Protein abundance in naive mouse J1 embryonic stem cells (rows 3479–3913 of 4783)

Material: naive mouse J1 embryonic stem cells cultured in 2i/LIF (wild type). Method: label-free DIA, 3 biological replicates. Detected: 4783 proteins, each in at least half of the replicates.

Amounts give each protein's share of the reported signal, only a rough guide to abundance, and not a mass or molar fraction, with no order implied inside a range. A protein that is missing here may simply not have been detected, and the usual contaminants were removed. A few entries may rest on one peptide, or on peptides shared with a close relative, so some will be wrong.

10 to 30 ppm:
2310022A10Rik (Uncharacterized protein C19orf47 homolog) [Q8R3Y5]; Abcd3 (ATP-binding cassette sub-family D member 3) [P55096]; Abhd12 (Lysophosphatidylserine lipase ABHD12) [Q99LR1]; Abr (Active breakpoint cluster region-related protein) [Q5SSL4]; Acaca (Acetyl-CoA carboxylase 1) [Q5SWU9]; Acad11 (Acyl-CoA dehydrogenase family member 11) [Q80XL6]; Acadsb (Short/branched chain specific acyl-CoA dehydrogenase, mitochondrial) [Q9DBL1]; Acot1 (Acyl-coenzyme A thioesterase 1) [O55137]; Acsf2 (Medium-chain acyl-CoA ligase ACSF2, mitochondrial) [Q8VCW8]; Actr8 (Actin-related protein 8) [Q8R2S9]; Ada (Adenosine deaminase) [P03958]; Adat1 (tRNA-specific adenosine deaminase 1) [Q9JHI2]; Add3 (Gamma-adducin) [Q9QYB5]; Agfg2 (Arf-GAP domain and FG repeat-containing protein 2) [Q80WC7]; Ahcyl1 (S-adenosylhomocysteine hydrolase-like protein 1) [Q80SW1]; Akr1c20 (Akr1c20 protein) [Q8VC77]; Akt2 (RAC-beta serine/threonine-protein kinase) [Q60823]; Alkbh5 (RNA demethylase ALKBH5) [Q3TSG4]; Anapc7 (Anaphase-promoting complex subunit 7) [Q9WVM3]; Ankrd11 (Ankyrin repeat domain-containing protein 11) [E9Q4F7]; Ankrd28 (Serine/threonine-protein phosphatase 6 regulatory ankyrin repeat subunit A) [Q505D1].
Ap1s1 (AP-1 complex subunit sigma-1A) [P61967]; Ap3s2 (AP-3 complex subunit sigma-2) [Q8BSZ2]; Appl1 (DCC-interacting protein 13-alpha) [Q8K3H0]; Arfgap2 (ADP-ribosylation factor GTPase-activating protein 2) [Q99K28]; Arfgef2 (Brefeldin A-inhibited guanine nucleotide-exchange protein 2) [A2A5R2]; Arhgap31 (Rho GTPase-activating protein 31) [A6X8Z5]; Arhgap5 (Rho GTPase-activating protein 5) [P97393]; Arhgef2 (Rho guanine nucleotide exchange factor 2) [Q60875]; Arid5b (AT-rich interactive domain-containing protein 5B) [Q8BM75]; Arih1 (E3 ubiquitin-protein ligase ARIH1) [Q9Z1K5]; Arxes1/Arxes2 (Adipocyte-related X-chromosome expressed sequence 1) [C0HK79]; Atad5 (ATPase family AAA domain-containing protein 5) [Q4QY64]; Atf7ip (Activating transcription factor 7-interacting protein 1) [Q7TT18]; Atg16l1 (Autophagy-related protein 16-1) [Q8C0J2]; Atl2 (Atlastin-2) [Q6PA06]; Atp13a1 (Endoplasmic reticulum transmembrane helix translocase) [Q9EPE9]; Atp6ap1 (V-type proton ATPase subunit S1) [Q9R1Q9]; Atp6ap2 (Renin receptor) [Q9CYN9]; Atp6v0a1 (V-type proton ATPase 116 kDa subunit a 1) [Q9Z1G4]; Atxn2 (Ataxin-2) [O70305]; Aup1 (Lipid droplet-regulating VLDL assembly factor AUP1) [P70295].
Aurkb (Aurora kinase B) [O70126]; Aven (Cell death regulator Aven) [Q9D9K3]; Babam1 (BRISC and BRCA1-A complex member 1) [Q3UI43]; Bag1 (BAG family molecular chaperone regulator 1) [Q60739]; Baiap2 (BAR/IMD domain-containing adapter protein 2) [Q8BKX1]; Bend3 (BEN domain-containing protein 3) [Q6PAL0]; Bles03 (UPF0696 protein C11orf68 homolog) [Q8VD62]; Brd2 (Bromodomain-containing protein 2) [Q7JJ13]; Brd8 (Bromodomain-containing protein 8) [Q8R3B7]; Brd9 (Bromodomain-containing protein 9) [Q3UQU0]; Brms1 (Breast cancer metastasis-suppressor 1 homolog) [Q99N20]; Brpf1 (Peregrin) [B2RRD7]; Btaf1 (B-TFIID TATA-box binding protein associated factor 1) [E9QAE3]; Bud13 (BUD13 homolog) [Q8R149]; Cald1 (Caldesmon 1) [E9QA16]; Capn2 (Calpain-2 catalytic subunit) [O08529]; Cask (Peripheral plasma membrane protein CASK) [O70589]; Cbr4 (3-oxoacyl-[acyl-carrier-protein] reductase) [Q91VT4]; Cc2d1a (Coiled-coil and C2 domain-containing protein 1A) [Q8K1A6]; Ccdc22 (Coiled-coil domain-containing protein 22) [Q9JIG7]; Ccdc59 (Thyroid transcription factor 1-associated protein 26) [Q8R2N0].
Ccdc61 (Centrosomal protein CCDC61) [Q3UJV1]; Ccnh (Cyclin-H) [Q61458]; Ccnk (Cyclin-K) [O88874]; Ccnt1 (Cyclin-T1) [Q9QWV9]; Ccnt2 (Cyclin-T2) [Q7TQK0]; Cd151 (CD151 antigen) [O35566]; Cdc26 (Anaphase-promoting complex subunit CDC26) [Q99JP4]; Cdk17 (Cyclin-dependent kinase 17) [Q8K0D0]; Cdk2ap2 (Cyclin-dependent kinase 2-associated protein 2) [Q9CPY4]; Cdk5rap2 (CDK5 regulatory subunit-associated protein 2) [Q8K389]; Cdkal1 (Threonylcarbamoyladenosine tRNA methylthiotransferase) [Q91WE6]; Cdyl (Chromodomain Y-like protein) [Q9WTK2]; Cemip2 (Cell surface hyaluronidase) [Q5FWI3]; Cenpq (Centromere protein Q) [Q9CPQ5]; Cetn2 (Centrin-2) [Q9R1K9]; Cetn3 (Centrin-3) [O35648]; Chchd1 (Small ribosomal subunit protein mS37) [Q9CQA6]; Chd8 (Chromodomain-helicase-DNA-binding protein 8) [Q09XV5]; Chmp6 (Charged multivesicular body protein 6) [P0C0A3]; Ciao1 (Probable cytosolic iron-sulfur protein assembly protein CIAO1) [Q99KN2]; Ckap2 (Cytoskeleton-associated protein 2) [Q3V1H1].
Cnot4 (CCR4-NOT transcription complex subunit 4) [Q8BT14]; Cog1 (Conserved oligomeric Golgi complex subunit 1) [Q9Z160]; Commd2 (COMM domain-containing protein 2) [Q8BXC6]; Commd7 (COMM domain-containing protein 7) [Q8BG94]; Comtd1 (Catechol O-methyltransferase domain-containing protein 1) [Q8BIG7]; Coprs (Coordinator of PRMT5 and differentiation stimulator) [Q9CQ13]; Coro7 (Coronin-7) [Q9D2V7]; Csad (Cysteine sulfinic acid decarboxylase) [Q9DBE0]; Csk (Tyrosine-protein kinase CSK) [P41241]; Cul4a (Cullin-4A) [Q3TCH7]; Cwc25 (Pre-mRNA-splicing factor CWC25 homolog) [Q9DBF7]; Cxxc1 (CXXC-type zinc finger protein 1) [Q9CWW7]; Cyb5r4 (Cytochrome b5 reductase 4) [Q3TDX8]; Dbt (Lipoamide acyltransferase component of branched-chain alpha-keto acid dehydrogenase complex, mitochondrial) [P53395]; Dctn6 (Dynactin subunit 6) [Q9WUB4]; Dda1 (DET1- and DDB1-associated protein 1) [Q9D9Z5]; Ddah1 (N(G),N(G)-dimethylarginine dimethylaminohydrolase 1) [Q9CWS0]; Ddb2 (DNA damage-binding protein 2) [Q99J79]; Ddx19b (RNA helicase) [Q8BZY3]; Ddx31 (ATP-dependent DNA helicase DDX31) [Q6NZQ2]; Ddx55 (ATP-dependent RNA helicase DDX55) [Q6ZPL9].
Deptor (DEP domain-containing mTOR-interacting protein) [Q570Y9]; Dhcr7 (7-dehydrocholesterol reductase) [O88455]; Dhx16 (Pre-mRNA-splicing factor ATP-dependent RNA helicase DHX16) [G3X8X0]; Dhx8 (ATP-dependent RNA helicase DHX8) [A2A4P0]; Dis3l2 (DIS3-like exonuclease 2) [Q8CI75]; Dnaaf5 (Dynein axonemal assembly factor 5) [B9EJR8]; Dnajb12 (DnaJ homolog subfamily B member 12) [Q9QYI4]; Dnajc10 (DnaJ homolog subfamily C member 10) [Q9DC23]; Dnajc19 (Mitochondrial import inner membrane translocase subunit TIM14) [Q9CQV7]; Dsn1 (Kinetochore-associated protein DSN1 homolog) [Q9CYC5]; Ech1 (Delta(3,5)-Delta(2,4)-dienoyl-CoA isomerase, mitochondrial) [O35459]; Ecpas (Proteasome adapter and scaffold protein ECM29) [Q6PDI5]; Ecsit (Evolutionarily conserved signaling intermediate in Toll pathway, mitochondrial) [Q9QZH6]; Eef2k (Eukaryotic elongation factor 2 kinase) [O08796]; Ehmt1 (Histone-lysine N-methyltransferase EHMT1) [Q5DW34]; Eif2b2 (Translation initiation factor eIF2B subunit beta) [Q99LD9]; Eif4g3 (Eukaryotic translation initiation factor 4 gamma 3) [Q80XI3]; Eipr1 (EARP and GARP complex-interacting protein 1) [Q8K0G5]; Elmo2 (Engulfment and cell motility protein 2) [Q8BHL5]; Elp4 (Elongator complex protein 4) [Q9ER73]; Emc2 (ER membrane protein complex subunit 2) [Q9CRD2].
Ep300 (Histone acetyltransferase p300) [B2RWS6]; Epcam (Epithelial cell adhesion molecule) [Q99JW5]; Ephx1 (Epoxide hydrolase 1) [Q9D379]; Epop (Elongin BC and Polycomb repressive complex 2-associated protein) [Q7TNS8]; Erc1 (ELKS/Rab6-interacting/CAST family member 1) [Q99MI1]; Ercc3 (General transcription and DNA repair factor IIH helicase/translocase subunit XPB) [P49135]; Ercc6l (DNA excision repair protein ERCC-6-like) [Q8BHK9]; Esco2 (N-acetyltransferase ESCO2) [Q8CIB9]; Esyt2 (Extended synaptotagmin-2) [Q3TZZ7]; Eya3 (Eyes absent homolog) [Q6P4T3]; Fam210a (Protein FAM210A) [Q8BGY7]; Fam76a (Protein FAM76A) [Q922G2]; Fblim1 (Filamin-binding LIM protein 1) [Q71FD7]; Fbxo30 (F-box only protein 30) [Q8BJL1]; Fdft1 (Squalene synthase) [P53798]; Fkbp10 (Peptidyl-prolyl cis-trans isomerase FKBP10) [Q61576]; Flii (Protein flightless-1 homolog) [Q9JJ28]; Fn1 (Fibronectin) [P11276]; Fnbp1 (Formin-binding protein 1) [Q80TY0]; Fnbp1l (Formin-binding protein 1-like) [Q8K012]; Fra10ac1 (Protein FRA10AC1 homolog) [Q8BP78].
Fxr2 (FMR1 autosomal homolog 2) [Q6P5B5]; Fzd7/Fzd2 (Frizzled-7) [Q61090]; Gabarapl2 (Gamma-aminobutyric acid receptor-associated protein-like 2) [P60521]; Gabpb2 (GA-binding protein subunit beta-2) [P81069]; Gga1 (ADP-ribosylation factor-binding protein GGA1) [Q8R0H9]; Ghitm (Growth hormone-inducible transmembrane protein) [Q91VC9]; Gid8 (Glucose-induced degradation protein 8 homolog) [Q9D7M1]; Git2 (ARF GTPase-activating protein GIT2) [Q9JLQ2]; Gli2 (Zinc finger protein GLI2) [Q0VGT2]; Gm14393 (Predicted gene 14393) [A2ARW5]; Gmeb2 (Glucocorticoid modulatory element-binding protein 2) [P58929]; Gnpat (Dihydroxyacetone phosphate acyltransferase) [P98192]; Golm1 (Golgi membrane protein 1) [Q91XA2]; Gpatch4 (G patch domain-containing protein 4) [Q3TFK5]; Gpc4 (Glypican-4) [P51655]; Gpr107 (Protein GPR107) [Q8BUV8]; Grk6 (G protein-coupled receptor kinase 6) [O70293]; Gtf2a2 (Transcription initiation factor IIA subunit 2) [Q80ZM7]; Gtf2h1 (General transcription factor IIH subunit 1) [E9QKD9]; Gtf2h2 (General transcription factor IIH subunit 2) [Q9JIB4]; Gtf3c5 (General transcription factor 3C polypeptide 5) [Q8R2T8].
Gtpbp10 (GTP-binding protein 10) [Q8K013]; H1-0 (Histone H1.0) [P10922]; Hagh (Hydroxyacylglutathione hydrolase, mitochondrial) [Q99KB8]; Haus6 (HAUS augmin-like complex, subunit 6) [Q6NV99]; Hgh1 (Protein HGH1 homolog) [Q8C3I8]; Hgs (Hepatocyte growth factor-regulated tyrosine kinase substrate) [Q99LI8]; Hsd17b12 (Very-long-chain 3-oxoacyl-CoA reductase) [O70503]; Hspa13 (Heat shock 70 kDa protein 13) [Q8BM72]; Htatip2 (Protein HTATIP2) [Q9Z2G9]; Ifitm1 (Interferon-induced transmembrane protein 1) [Q9D103]; Igf2r (Cation-independent mannose-6-phosphate receptor) [Q07113]; Ing4 (Inhibitor of growth protein 4) [Q8C0D7]; Ino80e (INO80 complex subunit E) [A0A0U1RQ91]; Ints11 (Integrator complex subunit 11) [Q9CWS4]; Ints14 (Integrator complex subunit 14) [Q8R3P6]; Ints6 (Integrator complex subunit 6) [Q6PCM2]; Ints8 (Integrator complex subunit 8) [Q80V86]; Ipo11 (Importin-11) [Q8K2V6]; Isca2 (Iron-sulfur cluster assembly 2 homolog, mitochondrial) [Q9DCB8]; Jagn1 (Protein jagunal homolog 1) [Q5XKN4]; Jmjd1c (Probable JmjC domain-containing histone demethylation protein 2C) [Q69ZK6].
Kansl3 (KAT8 regulatory NSL complex subunit 3) [A2RSY1]; Kat6b (Histone acetyltransferase KAT6B) [Q8BRB7]; Kat8 (Histone acetyltransferase KAT8) [Q9D1P2]; Kctd5 (BTB/POZ domain-containing protein KCTD5) [Q8VC57]; Kdm2a (Lysine-specific demethylase 2A) [P59997]; Kdm2b (Lysine-specific demethylase 2B) [Q6P1G2]; Kdm4a (Lysine-specific demethylase 4A) [Q8BW72]; Klc4 (Kinesin light chain 4) [Q9DBS5]; Knop1 (Lysine-rich nucleolar protein 1) [Q9Z2Q2]; Krt8 (Keratin, type II cytoskeletal 8) [P11679]; Kyat3 (Kynurenine--oxoglutarate transaminase 3) [Q71RI9]; L2hgdh (L-2-hydroxyglutarate dehydrogenase, mitochondrial) [Q91YP0]; Lamb1 (Laminin subunit beta-1) [P02469]; Lefty2/Lefty1 (Left-right determination factor 2) [P57785]; Lhpp (Phospholysine phosphohistidine inorganic pyrophosphate phosphatase) [Q9D7I5]; Lias (Lipoyl synthase, mitochondrial) [Q99M04]; Lnpk (Endoplasmic reticulum junction formation protein lunapark) [Q7TQ95]; Ly75 (Lymphocyte antigen 75) [Q60767]; Lypla2 (Acyl-protein thioesterase 2) [Q9WTL7]; Lyrm4 (LYR motif-containing protein 4) [Q8K215]; Mafg (Transcription factor MafG) [O54790].
Map3k7 (Mitogen-activated protein kinase kinase kinase 7) [Q62073]; Map7 (Ensconsin) [O88735]; Mapkapk3 (MAP kinase-activated protein kinase 3) [Q3UMW7]; Marf1 (Meiosis regulator and mRNA stability factor 1) [Q8BJ34]; Maz (Myc-associated zinc finger protein) [A0A0U1RNL9]; Mcat (Malonyl-CoA-acyl carrier protein transacylase, mitochondrial) [Q8R3F5]; Mcee (Methylmalonyl-CoA epimerase, mitochondrial) [Q9D1I5]; Med22 (Mediator of RNA polymerase II transcription subunit 22) [Q62276]; Med23 (Mediator of RNA polymerase II transcription subunit 23) [Q80YQ2]; Med30 (Mediator of RNA polymerase II transcription subunit 30) [Q9CQI9]; Mettl1 (tRNA (guanine-N(7)-)-methyltransferase) [Q9Z120]; Mindy3 (Ubiquitin carboxyl-terminal hydrolase MINDY-3) [Q9CV28]; Mlh1 (DNA mismatch repair protein Mlh1) [Q9JK91]; Mrpl20 (Large ribosomal subunit protein bL20m) [Q9CQL4]; Mrpl46 (Large ribosomal subunit protein mL46) [Q9EQI8]; Mrps11 (Small ribosomal subunit protein uS11m) [Q9DCA2]; Msantd3 (Myb/SANT-like DNA-binding domain-containing protein 3) [Q9CR78]; Msh3 (DNA mismatch repair protein Msh3) [P13705]; Msi1 (RNA-binding protein Musashi homolog 1) [Q61474]; Mtcl1 (Microtubule cross-linking factor 1) [Q3UHU5]; Mtf2 (Metal-response element-binding transcription factor 2) [Q02395].
Mtm1 (Myotubularin) [Q9Z2C5]; Mtmr12 (Myotubularin-related protein 12) [Q80TA6]; Mtor (Serine/threonine-protein kinase mTOR) [Q9JLN9]; Mtr (Methionine synthase) [A6H5Y3]; Mvk (Mevalonate kinase) [Q9R008]; N4bp2 (NEDD4-binding protein 2-like 2) [F8VQG7]; Naa25 (N-alpha-acetyltransferase 25, NatB auxiliary subunit) [Q8BWZ3]; Naga (Alpha-N-acetylgalactosaminidase) [Q9QWR8]; Nbn (Nibrin) [Q9R207]; Nckap1 (Nck-associated protein 1) [P28660]; Ncor2 (Nuclear receptor corepressor 2) [Q9WU42]; Nde1 (Nuclear distribution protein nudE homolog 1) [Q9CZA6]; Ndufaf4 (NADH dehydrogenase [ubiquinone] 1 alpha subcomplex assembly factor 4) [Q9D1H6]; Nek3 (Serine/threonine-protein kinase Nek3) [Q9R0A5]; Nelfcd (Negative elongation factor D) [Q922L6]; Nfs1 (Cysteine desulfurase) [Q9Z1J3]; Nhlrc2 (NHL repeat-containing protein 2) [Q8BZW8]; Niban1 (Protein Niban 1) [Q3UW53]; Nipbl (Nipped-B-like protein) [Q6KCD5]; Nmd3 (60S ribosomal export protein NMD3) [Q99L48]; Nom1 (Nucleolar MIF4G domain-containing protein 1) [Q3UFM5].
Nop9 (Nucleolar protein 9) [Q8BMC4]; Nptn (Neuroplastin) [P97300]; Nradd (Death domain-containing membrane protein NRADD) [Q8CJ26]; Nrm (Nurim) [Q8VC65]; Nsd2 (Histone-lysine N-methyltransferase NSD2) [Q8BVE8]; Nsmce1 (Non-structural maintenance of chromosomes element 1 homolog) [Q9D720]; Nt5c2 (Cytosolic purine 5'-nucleotidase) [Q3V1L4]; Nt5c3a (Cytosolic 5'-nucleotidase 3A) [Q9D020]; Nudt1 (Oxidized purine nucleoside triphosphate hydrolase) [P53368]; Nuf2 (Kinetochore protein Nuf2) [Q99P69]; Nufip1 (FMR1-interacting protein NUFIP1) [Q9QXX8]; Ogt (UDP-N-acetylglucosamine--peptide N-acetylglucosaminyltransferase 110 kDa subunit) [Q8CGY8]; Optn (Optineurin) [Q8K3K8]; Orc2 (Origin recognition complex subunit 2) [Q60862]; Oxnad1 (Oxidoreductase NAD-binding domain-containing protein 1) [Q8VE38]; Pard6b (Partitioning defective 6 homolog beta) [Q9JK83]; Parvb (Beta-parvin) [Q9ES46]; Patl1 (Protein PAT1 homolog 1) [Q3TC46]; Pc (Pyruvate carboxylase, mitochondrial) [Q05920]; Pcmtd1 (Protein-L-isoaspartate O-methyltransferase domain-containing protein 1) [P59913]; Pcnt (Pericentrin) [P48725].
Pdlim7 (PDZ and LIM domain protein 7) [Q3TJD7]; Pelo (Protein pelota homolog) [Q80X73]; Pfkm (ATP-dependent 6-phosphofructokinase, muscle type) [P47857]; Pfn3 (Profilin-3) [Q9DAD6]; Phf6 (PHD finger protein 6) [Q9D4J7]; Pik3r4 (Phosphoinositide 3-kinase regulatory subunit 4) [Q8VD65]; Pip4k2a (Phosphatidylinositol 5-phosphate 4-kinase type-2 alpha) [O70172]; Pkn2 (Serine/threonine-protein kinase N2) [Q8BWW9]; Plekhg5 (Pleckstrin homology domain-containing family G member 5) [Q66T02]; Plk1 (Serine/threonine-protein kinase PLK1) [Q07832]; Plod2 (Procollagen-lysine,2-oxoglutarate 5-dioxygenase 2) [Q9R0B9]; Pmf1 (Polyamine-modulated factor 1) [Q9CPV5]; Pnpla6 (Patatin-like phospholipase domain-containing protein 6) [Q3TRM4]; Polr3a (DNA-directed RNA polymerase subunit) [B2RXC6]; Polr3e (DNA-directed RNA polymerase III subunit RPC5) [Q9CZT4]; Polr3f (DNA-directed RNA polymerase III subunit RPC6) [Q921X6]; Polr3k (DNA-directed RNA polymerase III subunit RPC10) [Q9CQZ7]; Pomp (Proteasome maturation protein) [Q9CQT5]; Ppm1f (Protein phosphatase 1F) [Q8CGA0]; Ppp1r9b (Neurabin-2) [Q6R891]; Ppp2r5e (Serine/threonine-protein phosphatase 2A 56 kDa regulatory subunit epsilon isoform) [Q61151].
Praf2 (PRA1 family protein 2) [Q9JIG8]; Prc1 (Protein regulator of cytokinesis 1) [G3UWQ7]; Prcc (Papillary Renal Cell carcinoma (Translocation-associated)) [Q9EQC8]; Prkab1 (5'-AMP-activated protein kinase subunit beta-1) [Q9R078]; Prkar2a (cAMP-dependent protein kinase type II-alpha regulatory subunit) [P12367]; Prp4k (Serine/threonine-protein kinase PRP4 homolog) [Q61136]; Prpf18 (Pre-mRNA-splicing factor 18) [Q8BM39]; Prpf40b (Pre-mRNA-processing factor 40 homolog B) [Q80W14]; Psmc3ip (Homologous-pairing protein 2 homolog) [O35047]; Ptpn1 (Tyrosine-protein phosphatase non-receptor type 1) [P35821]; Ptpn11 (Tyrosine-protein phosphatase non-receptor type 11) [P35235]; Pttg1ip (Pituitary tumor-transforming gene 1 protein-interacting protein) [Q8R143]; Pwwp2a (PWWP domain-containing protein 2A) [Q69Z61]; Q3U6N9 (UPF0488 protein C8orf33 homolog); Q5EBG8 (Uncharacterized protein C1orf50 homolog); Q5XFZ0 (UPF0711 protein C18orf21 homolog); Qprt (Nicotinate-nucleotide pyrophosphorylase [carboxylating]) [Q91X91]; Qser1 (Glutamine and serine-rich protein 1) [A0A338P6K9]; Rab3gap1 (Rab3 GTPase-activating protein catalytic subunit) [Q80UJ7]; Raf1 (RAF proto-oncogene serine/threonine-protein kinase) [Q99N57]; Rangrf (Ran guanine nucleotide release factor) [Q9JIB0].
Recql (ATP-dependent DNA helicase Q1) [Q9Z129]; Rela (Transcription factor p65) [Q04207]; Rest (RE1-silencing transcription factor) [Q8VIG1]; Rex1bd (Required for excision 1-B domain-containing protein) [Q9CYZ6]; Riok3 (Serine/threonine-protein kinase RIO3) [Q9DBU3]; Riox2 (Ribosomal oxygenase 2) [Q8CD15]; Rlig1 (RNA ligase 1) [Q8BHN7]; Rnf20 (E3 ubiquitin-protein ligase BRE1A) [Q5DTM8]; Rnf213 (E3 ubiquitin-protein ligase RNF213) [E9Q555]; Rock1 (Rho-associated protein kinase 1) [P70335]; Romo1 (Reactive oxygen species modulator 1) [P60603]; Rras (Ras-related protein R-Ras) [P10833]; Rrp8 (Ribosomal RNA-processing protein 8) [Q9DB85]; Rsbn1l (Round spermatid basic protein 1-like) [D3Z0K6]; Rtl1 (Retrotransposon-like protein 1) [Q7M732]; Samd1 (Sterile alpha motif domain-containing protein 1) [D3YXK1]; Samd4b (Sterile alpha motif domain containing 4B) [G5E8A7]; Scyl1 (N-terminal kinase-like protein) [Q9EQC5]; Sdf4 (45 kDa calcium-binding protein) [Q61112]; Sfswap (Splicing factor, suppressor of white-apricot homolog) [Q3USH5]; Sh3glb1 (Endophilin-B1) [Q9JK48].
Shcbp1 (SHC SH2 domain-binding protein 1) [Q9Z179]; Sinhcaf (SIN3-HDAC complex-associated factor) [Q8C8M1]; Six4 (Homeobox protein SIX4) [Q61321]; Slain2 (SLAIN motif-containing protein 2) [Q8CI08]; Slc12a4 (Solute carrier family 12 member 4) [Q9JIS8]; Slc25a20 (Mitochondrial carnitine/acylcarnitine carrier protein) [Q9Z2Z6]; Slc38a2 (Sodium-coupled neutral amino acid symporter 2) [Q8CFE6]; Slc44a1 (Choline transporter-like protein 1) [Q6X893]; Slk (STE20-like serine/threonine-protein kinase) [O54988]; Slu7 (Pre-mRNA-splicing factor SLU7) [Q8BHJ9]; Smarcal1 (SWI/SNF-related matrix-associated actin-dependent regulator of chromatin subfamily A-like protein 1) [Q8BJL0]; Smg6 (Telomerase-binding protein EST1A) [P61406]; Smn1 (Survival motor neuron protein) [P97801]; Snip1 (Smad nuclear-interacting protein 1) [Q8BIZ6]; Sp1 (Transcription factor Sp1) [O89090]; Sp2 (Transcription factor Sp2) [Q9D2H6]; Sptlc1 (Serine palmitoyltransferase 1) [O35704]; Srcap (Snf2-related CREBBP activator protein) [A0A087WNL7]; Ssu72 (RNA polymerase II subunit A C-terminal domain phosphatase SSU72) [Q9CY97]; Stam (Signal transducing adapter molecule 1) [P70297]; Stn1 (CST complex subunit STN1) [Q8K2X3].
Strbp (Spermatid perinuclear RNA-binding protein) [Q91WM1]; Stt3b (Dolichyl-diphosphooligosaccharide--protein glycosyltransferase subunit STT3B) [Q3TDQ1]; Stx4 (Syntaxin-4) [P70452]; Sun1 (SUN domain-containing protein 1) [Q9D666]; Syap1 (Synapse-associated protein 1) [Q9D5V6]; Syf2 (Pre-mRNA-splicing factor SYF2) [Q9D198]; Tacc2 (Transforming, acidic coiled-coil containing protein 2) [A0A140LIQ6]; Tacc3 (Transforming acidic coiled-coil-containing protein 3) [Q9JJ11]; Tada1 (Transcriptional adapter 1) [Q99LM9]; Taf4 (TATA-box binding protein associated factor 4) [A0A2I3BPN6]; Taf6 (Transcription initiation factor TFIID subunit 6) [Q62311]; Tbc1d31 (TBC1 domain family member 31) [Q6NXY1]; Tbl2 (Transducin beta-like protein 2) [Q9R099]; Tbrg4 (FAST kinase domain-containing protein 4) [Q91YM4]; Tcf7l1 (Transcription factor 7-like 1) [Q9Z1J1]; Tead1 (Transcriptional enhancer factor TEF-1) [P30051]; Tent4b (Terminal nucleotidyltransferase 4B) [Q68ED3]; Terf1 (Telomeric repeat-binding factor 1) [P70371]; Terf2 (Telomeric repeat-binding factor 2) [O35144]; Thoc7 (THO complex subunit 7 homolog) [Q7TMY4]; Tinf2 (TERF1-interacting nuclear factor 2) [Q9QXG9].
Tiprl (TIP41-like protein) [Q8BH58]; Tm9sf2 (Transmembrane 9 superfamily member 2) [P58021]; Tmem11 (Transmembrane protein 11, mitochondrial) [Q8BK08]; Tmx1 (Thioredoxin-related transmembrane protein 1) [Q8VBT0]; Topbp1 (DNA topoisomerase 2-binding protein 1) [Q6ZQF0]; Tp53bp1 (TP53-binding protein 1) [P70399]; Tpd52l1 (Tumor protein D53) [O54818]; Tpm2 (Tropomyosin beta chain) [P58774]; Trappc2 (Trafficking protein particle complex subunit 2) [Q9CQP2]; Trappc4 (Trafficking protein particle complex subunit 4) [Q9ES56]; Tsg101 (Tumor susceptibility gene 101 protein) [Q61187]; Tubgcp3 (Gamma-tubulin complex component 3) [P58854]; Txlng (Gamma-taxilin) [Q8BHN1]; Tyw3 (tRNA wybutosine-synthesizing protein 3 homolog) [Q8BSA9]; Uap1 (UDP-N-acetylhexosamine pyrophosphorylase) [Q91YN5]; Ubac1 (Ubiquitin-associated domain-containing protein 1) [Q8VDI7]; Ube2d1 (Ubiquitin-conjugating enzyme E2 D1) [P61080]; Ube2q1 (Ubiquitin-conjugating enzyme E2 Q1) [Q7TSS2]; Ube2s (Ubiquitin-conjugating enzyme E2 S) [Q921J4]; Ufd1 (Ubiquitin recognition factor in ER-associated degradation protein 1) [P70362]; Ugp2 (UTP--glucose-1-phosphate uridylyltransferase) [Q91ZJ5].
Uqcc2 (Ubiquinol-cytochrome c reductase complex assembly factor 2) [Q9CQY6]; Uqcc5 (Ubiquinol-cytochrome c reductase complex assembly factor 5) [Q8C1Q6]; Urb1 (Nucleolar pre-ribosomal-associated protein 1) [Q571H0]; Usp24 (Ubiquitin carboxyl-terminal hydrolase 24) [B1AY13]; Virma (Protein virilizer homolog) [A2AIV2]; Vkorc1l1 (Vitamin K epoxide reductase complex subunit 1-like protein 1) [Q6TEK5]; Vps16 (Vacuolar protein sorting-associated protein 16 homolog) [Q920Q4]; Vps33b (Vacuolar protein sorting-associated protein 33B) [P59016]; Vps37a (Vacuolar protein sorting-associated protein 37A) [Q8CHS8]; Vps50 (Syndetin) [Q8CI71]; Wasl (Actin nucleation-promoting factor WASL) [Q91YD9]; Wdfy1 (WD repeat and FYVE domain-containing protein 1) [E9Q4P1]; Wdr4 (tRNA (guanine-N(7)-)-methyltransferase non-catalytic subunit WDR4) [Q9EP82]; Wdr48 (WD repeat-containing protein 48) [Q8BH57]; Wdr55 (WD repeat-containing protein 55) [Q9CX97]; Wdr6 (tRNA (34-2'-O)-methyltransferase regulator WDR6) [Q99ME2]; Wdr83 (WD repeat domain-containing protein 83) [Q9DAJ4]; Wdtc1 (WD and tetratricopeptide repeats protein 1) [Q80ZK9]; Wipf2 (WAS/WASL-interacting protein family member 2) [Q6PEV3]; Wwc2 (Protein WWC2) [Q6NXJ0]; Xpo7 (Exportin-7) [Q9EPK7].
Xrcc4 (DNA repair protein XRCC4) [Q924T3]; Xrn1 (5'-3' exoribonuclease 1) [A0A087WQN7]; Ybx1 (Y-box-binding protein 1) [P62960]; Ythdc2 (3'-5' RNA helicase YTHDC2) [B2RR83]; Zfp1010 (Zinc finger protein 1010) [A2ARR8]; Zfp217 (Zinc finger protein 217) [Q3U0X6]; Zfp936 (Zinc finger protein 936) [Q3ULA8]; Zmiz2 (Zinc finger MIZ domain-containing protein 2) [Q8CIE2]; Zmym2 (Zinc finger MYM-type protein 2) [Q9CU65]; Znf346 (Zinc finger protein 346) [Q9R0B7]; Znf428 (Zinc finger protein 428) [Q8C1M2]; Znf462 (Zinc finger protein 462) [B1AWL2]; Znf518a (Zinc finger protein 518A) [B2RRF6]; Znf609 (Zinc finger protein 609) [Q8BZ47]; Zscan26 (Zinc finger and SCAN domain-containing protein 26) [Q5RJ54].